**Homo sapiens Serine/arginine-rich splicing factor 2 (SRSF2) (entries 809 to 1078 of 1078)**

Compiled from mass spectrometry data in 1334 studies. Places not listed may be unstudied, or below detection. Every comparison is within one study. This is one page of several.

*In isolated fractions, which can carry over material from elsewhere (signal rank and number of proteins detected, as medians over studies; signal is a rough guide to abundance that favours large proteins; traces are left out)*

• engineered vascular tissue, ECM-enriched extract (guanidine): #320 of 7800 (1 study)
• HEK293 cells, chromatin: #240 of 4500 (1 study)
• MCF-7 cells, extracellular vesicles: #170 of 2100 (3 studies, 31 to 550)
• KBM-7 cells, chromatin: #220 of 3200 (1 study)
• HEK293F cells, microsomes: #230 of 3500 (1 study)
• HEK293T cells, microsomes: #320 of 6400 (1 study)
• BEAS-2B cells, cytoplasm: #250 of 3800 (1 study)
• HEp3 xenograft tumor, extracellular matrix (Homo sapiens with Mus musculus): #56 of 180 (1 study)
• HAP1 cells, nucleus: #200 of 2400 (1 study)
• neuroblastoma tumoroids, culture medium: #160 of 1200 (1 study)
• MDS-L cells, nucleus: #220 of 2400 (1 study)
• rhabdomyosarcoma cells, membranes: #320 of 4500 (1 study)
• vascular smooth muscle cells, extracellular vesicles: #310 of 3900 (1 study)
• SupT1 cells, virions (Homo sapiens with Human immunodeficiency virus 1): #96 of 370 (1 study)
• K562 cells, SMA-resistant membranes: #140 of 710 (1 study)
• MIA PaCa-2 cells, membranes: #260 of 2300 (1 study)
• SW480 cells, culture medium: #390 of 5100 (1 study)
• SK-OV-3 cells, extracellular vesicles: #190 of 1200 (1 study)
• IMR-90 cells, insoluble fraction: #490 of 7300 (1 study)
• Huh7 cells, polysomes (Homo sapiens with Poliovirus): #180 of 990 (1 study)
• Expi293F cells, ribosomes: #120 of 410 (1 study)
• U2OS cells, nucleus: #290 of 2300 (2 studies, 42 to 540)
• KG-1a cells, SMA-resistant membranes: #310 of 2700 (1 study)
• retina, extracellular vesicles: #220 of 1300 (1 study)
• Huh7 cells, polysomes (Homo sapiens with Zika virus): #190 of 960 (1 study)
• IMR-90 cells, soluble fraction: #510 of 7100 (1 study)
• stomach, ultrafiltrate below 10 kDa: #260 of 1700 (1 study)
• BxPC-3 cells, culture medium: #320 of 2600 (1 study)
• breast cancer cell lines, culture medium: #240 of 1500 (1 study)
• K562 cells, NP-40-soluble fraction: #470 of 5400 (1 study)
• Huh7 cells, polysomes: #200 of 990 (1 study)
• AC16 cells, extracellular vesicles: #290 of 2000 (1 study)
• HCT116 cells, cytoplasm: #370 of 3200 (1 study)
• HEK293 cells, cytosol: #380 of 3500 (1 study)
• Huh7 cells, polysomes (Homo sapiens with Dengue virus): #200 of 880 (1 study)
• MEG-01 cells, secretome: #340 of 2300 (1 study)
• MDA-MB-231 cells, membranes: #470 of 4300 (1 study)
• THP-1 macrophages, culture medium: #250 of 1200 (1 study)
• HEK293 cells, nucleus: #250 of 1200 (1 study)
• trophectoderm stem cells, nanovesicles: #340 of 2100 (1 study)
• HEK293 cells, soluble fraction: #490 of 4200 (1 study)
• engineered vascular tissue, soluble extract: #680 of 8100 (1 study)
• HCT116 cells, nucleus: #400 of 2700 (3 studies, 200 to 440)
• MDA-MB-231 cells, cytosol: #510 of 4200 (1 study)
• foreskin fibroblasts, nucleus: #530 of 4500 (1 study)
• LS1034 cells, culture medium: #610 of 5700 (1 study)
• virions (Zaire ebolavirus with Homo sapiens): #480 of 3300 (1 study)
• MIHA cells, extracellular vesicles: #350 of 1800 (1 study)
• REH cells, nucleus: #310 of 1400 (1 study)
• U2OS cells, SDS-insoluble fraction: #260 of 1000 (1 study)
• LNCaP cells, extracellular vesicles: #540 of 3800 (1 study)
• cerebral cortex, microvessels: #670 of 6100 (1 study)
• MDA-MB-231 cells, nucleus: #600 of 4600 (1 study)
• U937 cells, culture medium: #410 of 2100 (1 study)
• RL95-2 cells, extracellular vesicles: #340 of 1400 (1 study)
• KU812 cells, RNA-binding proteome: #340 of 1400 (1 study)
• Kelly cells, plasma membrane: #540 of 3400 (1 study)
• fetal cortex cerebroids, cellular CHAPS-soluble fraction: #500 of 2700 (1 study)
• aorta, anion exchange early peak: #330 of 1200 (1 study)
• 16HBE14o- cells, microvesicles: #600 of 3800 (1 study)
• ASC52telo cells, extracellular vesicles: #590 of 3700 (1 study)
• brain microvessels, microvessels: #400 of 1600 (1 study)
• HEK293F cells, cytoplasm: #760 of 5700 (1 study)
• MDA-MB-231 cells, extracellular vesicles: #440 of 1900 (1 study)
• Jurkat cells, nucleus: #450 of 1900 (1 study)
• U2OS cells, mitochondria-enriched membranes: #640 of 3900 (1 study)
• U2OS cells, microtubule-enriched residue: #550 of 2800 (1 study)
• MIA PaCa-2 cells, culture medium: #520 of 2600 (2 studies, 400 to 640)
• NGP cells, plasma membrane: #790 of 5500 (1 study)
• HEK293T cells, extracellular vesicles: #490 of 2100 (2 studies, 490 to 500)
• IMR-5 cells, plasma membrane: #740 of 4500 (1 study)
• Jurkat cells, extracellular vesicles: #620 of 3100 (2 studies, 200 to 1000)
• foreskin fibroblasts, cytoplasm: #870 of 5900 (1 study)
• N/TERT keratinocytes, cell surface: #600 of 2800 (1 study)
• NCI-H358 tumoroids, extracellular matrix extract: #580 of 2500 (1 study)
• A549 cells, culture medium: #620 of 2900 (2 studies, 350 to 890)
• lung, soluble fraction: #560 of 2300 (1 study)
• LAPC-4 cells, extracellular vesicles: #880 of 5600 (1 study)
• HEK293F cells, sucrose cushion pellet: #530 of 2000 (1 study)
• NBL-S cells, plasma membrane: #840 of 4800 (1 study)
• iPSC-derived motor neurons, synaptosomes: #750 of 3300 (1 study)
• pancreatic ductal adenocarcinoma cells, secretome: #740 of 3100 (1 study)
• pancreatic cancer cell lines, nucleus: #700 of 2800 (1 study)
• Caco-2 cells, culture medium: #640 of 2200 (1 study)
• SH-SY5Y cells, plasma membrane: #940 of 4600 (1 study)
• NLF cells, plasma membrane: #920 of 4300 (1 study)
• angular gyrus, sarkosyl-insoluble fraction: #920 of 4000 (1 study)
• NB-EBC1 cells, plasma membrane: #1100 of 5000 (1 study)
• KE-37 cells, centrosomes: #820 of 3000 (1 study)
• HCT116 cells, membranes: #960 of 3800 (1 study)
• fibroblasts, nucleus: #1300 of 6600 (1 study)
• iPSC-derived astrocytes, extracellular vesicles (Homo sapiens with JC polyomavirus): #1000 of 3600 (1 study)
• colorectal cancer cell lines, culture medium: #1100 of 4100 (1 study)
• fibroblasts, nucleus (Homo sapiens with Murine respirovirus): #1400 of 6600 (1 study)
• SK-N-AS cells, plasma membrane: #1200 of 4400 (1 study)
• fibroblasts, cytosol (Homo sapiens with Murine respirovirus): #1600 of 5900 (1 study)
• iPSC-derived cardiac fibroblast matrix, decellularized extracellular matrix: #1600 of 5700 (1 study)

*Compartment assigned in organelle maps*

• nucleus: NCI-H1568 cells, NCI-H1975 cells, NCI-H2009 cells, NCI-H727 cells, HEK293 cells, SGBS preadipocytes, HCT116 cells, CFBE41o- cells
• nucleosol: HCC827 cells, MCF7 cells, NCI-H322 cells

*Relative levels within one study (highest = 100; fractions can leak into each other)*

• fractions of trophectoderm stem cells: nanovesicles 100, whole 64
• stromal vascular fraction 100, white adipose tissue 43, adipocytes 30
• SW1990 cells 100, AsPC-1 cells 89, MIA PaCa-2 cells 73, PANC-1 cells 62, down to HPAC cells 53
• PH5CH-LTm cells 100, PH5CM-LTb1 cells 100, Hep3B cells 87, PH5CH cells 78, down to PLC/PRF/5 cells 49
• GIN28 cells 100, astrocytes 73, GIN8 cells 43, GIN31 cells 31
• astrocytes membranes 100, GIN28 cells membranes 85, GIN8 cells membranes 36, GIN31 cells membranes 27
• fractions of HEK293T cells: microsomes 100, whole 66, REEP5-positive ER membrane vesicles 12
• fractions of HEK293T cells: microsomes 100, whole 78, SEC61b-positive ER membrane vesicles 19
• fractions of MDA-MB-231 cells: small extracellular vesicles 100, large extracellular vesicles 19, blebbisomes 18, motile vesicles 6

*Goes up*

• human A673 Ewing sarcoma cells | 3D culture vs 2D adherent culture, control shGFP cells | 1.3× (n=3)
• primary human brain astrocytes cultured from healthy cortical tissue | SARS-CoV-2 infection vs mock | 1.4× (n=3)
• primary human brain astrocytes cultured from healthy cortical tissue | HIV-1 and SARS-CoV-2 co-infection vs mock | 1.6× (n=3)
• microdissected parenchymal regions of pancreas from pancreatic ductal adenocarcinoma patients | neoplastic parenchyma vs histologically healthy acinar parenchyma | 1.6× (n=9)
• laser-microdissected epithelial cells from human fallopian tube lesions and high-grade serous carcinoma | invasive carcinoma vs FOXJ1-negative epithelium | 1.7× (n=6)
• human HCT116 cells with auxin-inducible degron-tagged UPF1 | auxin-induced UPF1 depletion (12 h) vs DMSO | 1.6× (n=3)
• human HCT116 cells with auxin-inducible degron-tagged UPF1 | auxin-induced UPF1 depletion (15 h) vs DMSO | 1.6× (n=5)
• human HCT116 cells with auxin-inducible degron-tagged UPF1 | auxin-induced UPF1 depletion (18 h) vs DMSO | 1.8× (n=5)
• human HCT116 cells with auxin-inducible degron-tagged UPF1 | auxin-induced UPF1 depletion (24 h) vs DMSO | 2.7× (n=4)
• human HEK cells with inducible His-tagged AFG3L2 | doxycycline-induced AFG3L2 E408Q vs uninduced (DMSO) | 1.6× (n=5)
• human Huh7.5 hepatoma cells transduced with lentivirus | Zika virus infection vs mock, in empty-vector control cells | 2.7× (n=4)
• human imBMEP-A immortalized bone marrow erythroid progenitor cells | day 7 vs day 0 of differentiation | 1.6× (n=8)
• small extracellular vesicles from the supernatant of human iPSC-derived astrocytes | JC polyomavirus infection (day 14) vs mock infection | 4.7× (n=4)
• small extracellular vesicles from the supernatant of human iPSC-derived astrocytes | JC polyomavirus infection (day 21) vs mock infection | 6.9× (n=4)
• small extracellular vesicles from the supernatant of human iPSC-derived astrocytes | JC polyomavirus infection (day 28) vs mock infection | 11× (n=4)
• small extracellular vesicles from the supernatant of human iPSC-derived astrocytes | TNFα and IL-1β stimulation (14 days) vs unstimulated | 3.7× (n=5)
• formalin-fixed paraffin-embedded kidney explant tissue from humans | diabetic kidney disease vs non-diseased kidney | 1.6× (n=5)
• liver tissue from patients with hepatocellular carcinoma | hepatocellular carcinoma tumor vs adjacent non-tumor tissue | 1.8× (n=124)
• human MCF-7 breast cancer cells FACS-sorted from 3D spheroids | co-culture with neural progenitor cells vs spheroids alone | 1.4× (n=4)
• WHO grade I meningioma tumour tissue from patients | formalin-fixed paraffin-embedded vs fresh frozen preservation | 2.5× (n=8)
• CD14+ monocytes purified from human peripheral blood and cultured 4 h in RPMI with 5% FCS | LPS (100 ng/ml, 4 h) vs unstimulated | 1.9× (n=5)
• formalin-fixed paraffin-embedded pancreas tissue from people | acinar cell carcinoma vs normal | 2× (n=9)
• formalin-fixed paraffin-embedded pancreas tissue from people | pancreatoblastoma vs normal | 2.6× (n=9)
• human SH-SY5Y neuroblastoma cells infected with Trypanosoma cruzi | ST8Sia2 siRNA silencing vs transfection reagent alone, both infected with T. cruzi | 2.3× (n=3)
• formalin-fixed paraffin-embedded soft tissue sarcoma tumours from patients | synovial sarcoma vs undifferentiated pleomorphic sarcoma | 1.8× (n=8)
• culture supernatant of human THP-1 cells | TNF plus cycloheximide (24 h) vs before treatment | 1.9× (n=4)
• human U251 glioblastoma cells under continuous temozolomide treatment | temozolomide for 6 days vs untreated | 1.5× (n=5)
• culture supernatant of human U937 cells | TNF plus Smac mimetic plus IDN-6556 (3 h) vs untreated | 1.8× (n=4)
• culture supernatant of human U937 cells | TNF plus Smac mimetic plus IDN-6556 (7 h) vs untreated | 2.2× (n=4)

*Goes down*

• human A375 melanoma cells | gemcitabine (20 nM, 24 h) vs untreated | 2.2× (n=3)
• human A549 lung carcinoma cells (lysate) | actinomycin D + nutlin-3a vs untreated | 1.7× (n=3)
• human A549 lung adenocarcinoma cells | bleomycin (60 ug/mL, 72 h) vs DMSO control | 1.6× (n=5)
• human ASC/TERT1 adipose-derived mesenchymal stem cells carrying an empty vector | osteogenic induction for 14 days vs growth medium (day 0), mock control cells | 1.8× (n=3)
• human bone marrow-derived mesenchymal stromal cells expanded in culture | adipogenic differentiation (14 days) vs undifferentiated | 2.5× (n=5)
• human HEK293T cells | POMGNT1 knockout vs wild type | 1.8× (n=5)
• human HEK293T cells | MG132 vs DMSO in cysteine-free medium | 1.8× (n=4)
• human induced pluripotent stem cells undergoing hepatogenic differentiation | day 12 of HC3X differentiation vs day 0 undifferentiated | 2.3× (n=4)
• human induced pluripotent stem cells undergoing hepatogenic differentiation | day 20 of HC3X differentiation vs day 0 undifferentiated | 2.3× (n=4)
• hepatic progenitor cells (day 9 of differentiation) derived from human embryonic stem cells | HNF4A DNA-binding domain deletion vs wild type, at day 9 | 1.9× (n=4)
• human HT-29 colorectal adenocarcinoma cells | 25 µM mitragynine (24 h) vs DMSO vehicle | 1.9× (n=5)
• induced hepatocytes differentiated from human iPSCs in culture vs human induced pluripotent stem cells | induced hepatocytes vs iPSCs, both control | 1.7× (n=5)
• human hiPSC-derived Ngn2-induced neurons vs human hiPSCs | Ngn2-induced neurons (18 days) vs hiPSCs | 2.1× (n=2)
• day-12 induced neurons derived from human H9 embryonic stem cells | ATG12 knockout vs wild type | 1.4× (n=3)
• human iPSC-derived NGN2-induced glial-free excitatory neurons (igNeurons) differentiated from iPSCs | day 40 neurons vs undifferentiated iPSCs | 2.6× (n=3)
• human induced pluripotent stem cells 201B7 vs human dermal fibroblasts HDF1388 in culture | iPSC 201B7 vs parental dermal fibroblasts | 8.6× (n=3)
• human iPSC-derived cardiomyocytes | day 60 vs day 5 of maturation, cTnC D65A mutant | 20× (n=3)
• human induced pluripotent stem cells differentiated into keratinocytes in culture | day 17 of differentiation vs day 0 | 1.7× (n=5)
• human Ff-I01 iPSCs differentiated into hepatocyte-like cells in 2D culture | day 13 of differentiation vs day 0 iPSCs | 1.6× (n=3)
• human Ff-I01 iPSCs differentiated into hepatocyte-like cells in 2D culture | day 17 of differentiation vs day 0 iPSCs | 2.6× (n=2)
• human Ff-I01 iPSCs differentiated into hepatocyte-like cells in 2D culture | day 21 of differentiation vs day 0 iPSCs | 2.7× (n=3)
• human MDA-MB-231 breast cancer cells | palbociclib (7 days) vs DMSO, in serum-containing medium | 1.9× (n=2)
• human MDA-MB-231 breast cancer cells | palbociclib (7 days) vs DMSO, serum-free medium for the last 24 h | 1.8× (n=3)
• human MOLM-14 acute myeloid leukemia cells | 100 nM crenolanib vs DMSO control | 1.5× (n=3)
• pancreatic cells differentiated in vitro from human embryonic stem cell line HUES8 | day 59 duct-like organoids vs day 13 pancreatic progenitors | 1.3× (n=3)
• single human PC3 prostate cancer cells | cisplatin-induced drug-resistant cells vs parental | 1.6× (n=72)
• prostate tissue from men after radical prostatectomy | prostate cancer (all five grades pooled) vs benign prostatic hyperplasia | 5× (n=5)
• human ReNcell neural stem cells differentiated into neurons | day 8 vs day 0 of neuronal induction, 2D culture | 1.4× (n=2)
• human ReNcell neural stem cells differentiated into neurons | day 18 vs day 0 of neuronal induction, 2D culture | 1.6× (n=2)
• human RPE1 cells arrested in G1 with palbociclib | palbociclib 6 days vs 2 days | 1.3× (n=3)
• human RPE1 cells arrested in G1 with palbociclib | enlarged cells vs contact-inhibited cells, both in palbociclib for 6 days | 1.4× (n=3)
• human SH-SY5Y neuroblastoma cells | retinoic acid in 10% FBS for 6 days vs undifferentiated | 2× (n=3)
• sonicate fluid from arthroplasty components removed at revision surgery from people | periprosthetic joint infection vs non-infectious arthroplasty failure | 1.6× (n=24)
• human U1 promonocytic cells latently infected with HIV-1 | DON vs untreated | 1.5× (n=3)
• human U1 promonocytic cells latently infected with HIV-1 | DON plus prostratin vs untreated | 1.6× (n=3)
• human WI-38 fibroblast cells | aging vs control | 2.4×

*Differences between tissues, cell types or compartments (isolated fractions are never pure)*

• Homo sapiens | embryonal carcinoma cells vs foreskin fibroblasts | 2× higher (n=3)
• Homo sapiens A549 cells | late vs early endosomes, infected without amphotericin B | 1.8× lower (n=3)
• Homo sapiens | primary adipocytes vs stromal vascular fraction | 3.2× lower (n=7)
• guanidine-HCl extracts of thoracic aortic aneurysm tissue from patients | anion exchange early peak vs protein extract | 10× higher (n=3)
• guanidine-HCl extracts of thoracic aortic aneurysm tissue from patients | anion exchange late peak vs early peak | quantified only in AEX early peak (n=3)
• guanidine-HCl extracts of thoracic aortic aneurysm tissue from patients | anion exchange late peak vs protein extract | quantified only in Protein extract (n=4)
• Homo sapiens culture medium | CAF secretome vs colorectal cancer cell secretome | 1.4× lower (n=9)
• Homo sapiens | CD8+ T cells vs B cells | 1.6× lower (n=4)
• cortical brain tissue of healthy adult humans | isolated cerebral vessels vs bulk cortical tissue | 5× higher (n=4)
• Homo sapiens cultured cells | nucleus vs cytoplasm in mock-infected cells | 15× higher (n=4)
• Homo sapiens | embryonic stem cells vs foreskin fibroblasts | 1.8× higher (n=3)
• laser-capture microdissected formalin-fixed lung tissue from humans | epithelium overlying fibroblastic foci vs IPF alveoli | 1.5× higher (n=11)
• Homo sapiens | fibroblasts vs iPSCs | 1.5× lower (n=3)
• Homo sapiens foreskin fibroblasts | nuclear vs cytoplasmic fraction, mock-infected | 2.1× higher (n=3)
• Homo sapiens HEK293F cells | nuclear fraction vs cytoplasmic fraction | 18× higher (n=4)
• human HEK293T cells expressing cleavable epitope-tagged REEP5 | microsomes vs cell lysate | 1.5× higher (n=3)
• extracellular vesicles from conditioned medium of human Jurkat cells | 100,000 g pellet vs 10,000 g pellet | 2.5× higher (n=3)
• sorted cells of the IDH1-mutant astrocytoma-derived line LGG275 after growth factor withdrawal | CD44-negative GLAST-negative oligodendrocyte-like cells vs CD44-positive GLAST-positive astrocyte-like cells | 1.9× higher (n=3)
• Homo sapiens | liver sinusoidal endothelial cells vs hepatocytes | 2× higher (n=3)
• extracellular vesicles from human MDA-MB-231 breast cancer cells | MoVes vs small EVs | 17× lower (n=3)
• serum-free conditioned medium of human MRC5 lung fibroblasts | extracellular vesicle fraction vs soluble factor fraction | 11× higher (n=5)
• human neural stem cells | nucleus vs cytosol | 1.7× higher (n=4)
• Homo sapiens | SCC-25 cells vs HSC-6 cells | 1.7× higher (n=3)
• human SW480 colorectal cancer cells | small extracellular vesicles vs cell lysate | quantified only in SW480 lysate (n=3)
• human SW480 colorectal cancer cells | small membrane-bound remnants vs cell lysate | quantified only in SW480 lysate (n=3)
• human SW620 colorectal cancer cells | small membrane-bound remnants vs cell lysate | 3.8× lower (n=3)
• Homo sapiens | whole adipose tissue vs stromal vascular fraction | 2.2× lower (n=7)

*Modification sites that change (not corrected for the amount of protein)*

• K52 acetylation (Q01130): human JJN3 multiple myeloma cells | KANSL2 knockout vs wild type | 1.5× higher (n=4)
• S101 phosphorylation (Q01130): human RPE-1 retinal pigment epithelial cells | DYRK1A(WT)-SFB overexpression vs parental | 2.1× lower (n=4)
• S101 phosphorylation (Q01130): human RPE-1 retinal pigment epithelial cells | kinase-dead DYRK1A(K188R)-SFB vs wild-type DYRK1A-SFB overexpression | 1.8× higher (n=4)
• S101 phosphorylation (Q01130): human skin-derived mast cells cultured from skin | SCF (8 min) vs untreated | quantified only in SCF 8 min (n=3)
• S101 phosphorylation (Q01130): human skin-derived mast cells cultured from foreskin tissue | SCF (8 min) vs untreated | quantified only in SCF 8 min (n=3)
• S189 phosphorylation (Q01130): human A549-ACE2 cells | SARS-CoV-2 infection (24 h) vs mock | 1.8× lower (n=3)
• S189 phosphorylation (Q01130): human U251 glioblastoma cells | 10 µM L41 (72 h) vs untreated | 1.7× higher (n=4)
• S189 and/or S191 phosphorylation (Q01130): human 59M ovarian cancer cells | CT45 siRNA vs control siRNA, carboplatin | 2.1× higher (n=4)
• S189 and/or S191 phosphorylation (Q01130): human RPE1 epithelial cells | DYRK1B-SFB overexpression (doxycycline, 36 h) vs DYRK1B control line | 1.8× lower (n=2)
• S191 phosphorylation (Q01130): human A549-ACE2 cells | SARS-CoV-2 infection (24 h) vs mock | 1.8× lower (n=3)
• S191 phosphorylation (Q01130): human cardiac organoids derived from pluripotent stem cells in culture | nifedipine vs DMSO control | 1.7× lower (n=4)
• S191 phosphorylation (Q01130): human NCI-H358 lung cancer cells | MRTX1257 (24 h) vs DMSO | 1.4× higher (n=4)
• S191 phosphorylation (Q01130): human NCI-H358 lung cancer cells | MRTX1257 (72 h) vs DMSO | 2.1× higher (n=4)
• S191 phosphorylation (Q01130): human HaCaT cells | 10% serum (10 min) vs untreated | 2.1× lower (n=4)
• S191 phosphorylation (Q01130): human liver cancer cells | PIM3 overexpression vs control | 2.3× higher (n=3)
• S191 phosphorylation (Q01130): human MM.1S multiple myeloma cells | z-VAD-FMK added to carfilzomib vs carfilzomib alone | 7.7× lower (n=3)
• S191 phosphorylation (Q01130): human OVCAR5 ovarian cancer cells | cisplatin for 24 h vs untreated, V5 control cells | 1.6× higher (n=4)
• S191 phosphorylation (Q01130): human pluripotent stem cells differentiating into cerebral organoids | 1 day vs 0 min of differentiation | 1.4× lower (n=4)
• S191 phosphorylation (Q01130): human SW837 colorectal cancer cells | MRTX1257 (24 h) vs DMSO | 2.5× higher (n=4)
• S191 phosphorylation (Q01130): human SW837 colorectal cancer cells | MRTX1257 (72 h) vs DMSO | 4.5× higher (n=4)
• S191 phosphorylation (Q01130): human U251 glioblastoma cells | 10 µM L41 (72 h) vs untreated | 1.7× higher (n=4)
• S2 phosphorylation (Q01130): human MIA PaCa-2 pancreatic cancer cells | MRTX1257 (24 h) vs DMSO | 2.1× higher (n=4)
• S2 phosphorylation (Q01130): human skin-derived mast cells cultured from skin | SCF (8 min) vs untreated | quantified only in SCF 8 min (n=3)
• S2 phosphorylation (Q01130): human U937 cells (control clones) | TNF plus Smac mimetic plus IDN-6556 vs TNF plus Smac mimetic (3 h) | 4× lower (n=7)
• S202 phosphorylation (Q01130): human skin-derived mast cells cultured from skin | SCF (30 min) vs untreated | 5× lower (n=3)
• S202 phosphorylation (Q01130): human skin-derived mast cells cultured from foreskin tissue | SCF (30 min) vs untreated | 5× lower (n=3)
• S204 phosphorylation (Q01130): human MM.1S multiple myeloma cells | 18 nM carfilzomib (24 h) vs DMSO | 16× higher (n=3)
• S204 phosphorylation (Q01130): human MM.1S multiple myeloma cells | z-VAD-FMK added to carfilzomib vs carfilzomib alone | 6.3× lower (n=3)
• S204 phosphorylation (Q01130): human skin-derived mast cells cultured from skin | SCF (30 min) vs untreated | 5× lower (n=3)
• S204 phosphorylation (Q01130): human skin-derived mast cells cultured from foreskin tissue | SCF (30 min) vs untreated | 5× lower (n=3)
• S206 phosphorylation (Q01130): human 59M ovarian cancer cells | CT45 siRNA vs control siRNA, carboplatin | 3.5× higher (n=4)
• S206 phosphorylation (Q01130): human MIA PaCa-2 pancreatic cancer cells grown in 3D ultra-low adherence culture | ARS-1620 (24 h) vs DMSO | 5.1× higher (n=3)
• S206 phosphorylation (Q01130): human MM.1S multiple myeloma cells | z-VAD-FMK added to carfilzomib vs carfilzomib alone | 6.3× lower (n=3)
• S206 phosphorylation (Q01130): human OVCAR5 ovarian cancer cells | cisplatin for 24 h vs untreated, V5 control cells | 4.8× higher (n=4)
• S206 phosphorylation (Q01130): human OVCAR5 ovarian cancer cells | cisplatin for 24 h vs untreated, V5-CT45 cells | 6.9× higher (n=4)
• S206 phosphorylation (Q01130): differentiated human SGBS adipocytes at day 12 | 2 µM rosiglitazone vs solvent control | 2.4× higher (n=4)
• S206 phosphorylation (Q01130): differentiated human SGBS adipocytes at day 12 vs human SGBS preadipocytes | differentiated adipocytes (solvent) vs preadipocytes | 6.5× lower (n=4)
• S206 phosphorylation (Q01130): human SW-480 colorectal adenocarcinoma cells | LB-100 (4 µM, 12 h) vs untreated | 1.6× lower (n=4)
• S206 and/or S208 phosphorylation (Q01130): human RPE1 epithelial cells | DYRK1B-SFB overexpression (doxycycline, 36 h) vs DYRK1B control line | 2× lower (n=2)
• S208 phosphorylation (Q01130): human DLD-1 cells | 10% serum (10 min) vs untreated | 30× lower (n=4)
• S208 phosphorylation (Q01130): human MIA PaCa-2 pancreatic cancer cells grown in 3D ultra-low adherence culture | ARS-1620 (24 h) vs DMSO | 11× higher (n=3)
• S208 phosphorylation (Q01130): human MM.1S multiple myeloma cells | 18 nM carfilzomib (24 h) vs DMSO | 7.9× higher (n=3)
• S208 phosphorylation (Q01130): human MM.1S multiple myeloma cells | z-VAD-FMK added to carfilzomib vs carfilzomib alone | 6.6× lower (n=3)
• S208 phosphorylation (Q01130): human OVCAR5 ovarian cancer cells | cisplatin for 24 h vs untreated, V5 control cells | 3.9× higher (n=4)
• S208 phosphorylation (Q01130): human OVCAR5 ovarian cancer cells | cisplatin for 24 h vs untreated, V5-CT45 cells | 4.4× higher (n=4)
• S208 phosphorylation (Q01130): differentiated human SGBS adipocytes at day 12 | 2 µM rosiglitazone vs solvent control | 1.5× higher (n=4)
• S208 phosphorylation (Q01130): differentiated human SGBS adipocytes at day 12 vs human SGBS preadipocytes | differentiated adipocytes (solvent) vs preadipocytes | 4.2× lower (n=4)
• S208 phosphorylation (Q01130): human SW837 colorectal cancer cells | MRTX1257 (72 h) vs DMSO | 7.8× higher (n=4)
• S212 phosphorylation (Q01130): human HaCaT cells | 10% serum (10 min) vs untreated | 2.3× lower (n=4)
• S212 phosphorylation (Q01130): human Jurkat T cells | activation for 6 h vs unstimulated | 1.5× lower (n=3)
• S212 phosphorylation (Q01130): human MM.1S multiple myeloma cells | 18 nM carfilzomib (24 h) vs DMSO | 7.4× higher (n=3)
• S212 phosphorylation (Q01130): human OVCAR5 ovarian cancer cells | cisplatin for 24 h vs untreated, V5-CT45 cells | 2.6× higher (n=4)
• S212 phosphorylation (Q01130): differentiated human SGBS adipocytes at day 12 | 2 µM rosiglitazone vs solvent control | quantified only in rosiglitazone (n=4)
• S212 phosphorylation (Q01130): human SW-480 colorectal adenocarcinoma cells | LB-100 (4 µM, 12 h) vs untreated | 1.7× lower (n=4)
• S212 phosphorylation (Q01130): human SW837 colorectal cancer cells | MRTX1257 (72 h) vs DMSO | 9.6× higher (n=4)
• S220 phosphorylation (Q01130): human 5637 bladder cancer cells | hypoxia and glucose deprivation vs normoxia and glucose-replete | 3.3× higher (n=3)
• S220 phosphorylation (Q01130): human SW837 colorectal cancer cells | MRTX1257 (24 h) vs DMSO | 3.9× higher (n=4)
• S220 phosphorylation (Q01130): human T24 bladder cancer cells | hypoxia and glucose deprivation vs normoxia and glucose-replete | 2.1× higher (n=3)
• S221 phosphorylation (Q01130): human 5637 bladder cancer cells | hypoxia and glucose deprivation vs normoxia and glucose-replete | 3.6× higher (n=3)
• S221 phosphorylation (Q01130): human MIA PaCa-2 pancreatic cancer cells | MRTX1257 (24 h) vs DMSO | 1.5× higher (n=4)
• S221 phosphorylation (Q01130): human SU-DHL-4 cells | additional 10% serum (10 min) vs untreated | 3.5× lower (n=4)
• S26 phosphorylation (Q01130): human NCI-H358 lung cancer cells | MRTX1257 (24 h) vs DMSO | 1.4× higher (n=4)
• S26 phosphorylation (Q01130): human Jurkat T cells | activation for 6 h vs unstimulated | 1.8× lower (n=3)
• S26 phosphorylation (Q01130): human MIA PaCa-2 pancreatic cancer cells | MRTX1257 (24 h) vs DMSO | 1.4× higher (n=4)
• S26 phosphorylation (Q01130): human MM.1S multiple myeloma cells | z-VAD-FMK added to carfilzomib vs carfilzomib alone | 1.7× lower (n=3)
• T22 phosphorylation (Q01130): differentiated human SGBS adipocytes at day 12 | 2 µM rosiglitazone vs solvent control | quantified only in solvent (n=4)
• T25 phosphorylation (Q01130): human Jurkat T cells | activation for 6 h vs unstimulated | 2× lower (n=3)
• T25 phosphorylation (Q01130): differentiated human SGBS adipocytes at day 12 vs human SGBS preadipocytes | differentiated adipocytes (solvent) vs preadipocytes | 2.3× lower (n=4)
• T29 phosphorylation (Q01130): human MM.1S multiple myeloma cells | 18 nM carfilzomib (24 h) vs DMSO | 18× higher (n=3)
• T29 phosphorylation (Q01130): human pluripotent stem cells differentiating into cerebral organoids | 1 day vs 0 min of differentiation | 1.4× lower (n=4)